**npp-2 Nuclear Pore complex Protein, Caenorhabditis elegans**

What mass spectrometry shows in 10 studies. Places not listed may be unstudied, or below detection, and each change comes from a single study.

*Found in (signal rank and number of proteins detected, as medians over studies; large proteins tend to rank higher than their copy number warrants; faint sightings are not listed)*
- gonad — rank 1400 of 2500 (1 study)
- young adult — rank 2300 of 5200 (2 studies, 1600 to 3000)
- whole animal — rank 2500 of 5500 (2 studies, 2100 to 2900)
- whole organism — rank 3000 of 5300 (1 study)

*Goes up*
- day 15 vs day 1 of adulthood, wild type — whole adult C. elegans worms — 2.9× (n=4)
- tif-1A RNAi vs control RNAi at adult day 12 — whole adult Caenorhabditis elegans worms fed E. coli HT115 — 2.2× (n=5)

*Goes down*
- added Hsp17 vs no added chaperone — soluble fraction of lysate from non-synchronized hsp-17 deletion Caenorhabditis elegans heated at 37 °C — 2.2× (n=4)
- daf-2(e1370) vs wild type, both at day 15 of adulthood — whole adult C. elegans worms — 7.2× (n=4)
- adult day 12 vs adult day 2, both control RNAi — whole adult Caenorhabditis elegans worms fed E. coli HT115 — 2× (n=5)

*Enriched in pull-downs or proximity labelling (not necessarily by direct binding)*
- TurboID::NPP-14 pull-down vs TurboID::PIE-1 3'UTR control — TurboID proximity-labelling pull-downs from adult Caenorhabditis elegans — 7.5× (n=3)

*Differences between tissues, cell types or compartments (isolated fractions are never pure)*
- gonad vs intestine, tissue pooled from five worms — Caenorhabditis elegans — quantified only in gonad, 5 worms (n=4)